**PF3D7_1322000, Nucleoside-diphosphatase, putative, Plasmodium falciparum [Q8IE96]**

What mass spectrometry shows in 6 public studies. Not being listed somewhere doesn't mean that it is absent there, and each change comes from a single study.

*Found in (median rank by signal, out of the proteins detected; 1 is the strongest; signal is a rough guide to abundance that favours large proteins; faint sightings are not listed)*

- stage V gametocytes [rank 770 of 2300 (1 study)]
- asexual blood stage (Plasmodium falciparum with Homo sapiens) [rank 1300 of 5900 (1 study)]
- cultured cells (Plasmodium falciparum with Homo sapiens) [rank 970 of 2500 (1 study)]
- cultured cells [rank 1400 of 3800 (2 studies, 1300 to 1400)]
- gametocytes [rank 2100 of 4300 (1 study)]

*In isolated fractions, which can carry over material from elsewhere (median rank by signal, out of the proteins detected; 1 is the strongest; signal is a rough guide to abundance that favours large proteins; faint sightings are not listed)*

- gametocytes, 45-60% sucrose fraction [rank 280 of 1700 (1 study)]
- gametocytes, 35-45% sucrose fraction [rank 320 of 1700 (1 study)]
- gametocytes, 25-35% sucrose fraction [rank 470 of 1600 (1 study)]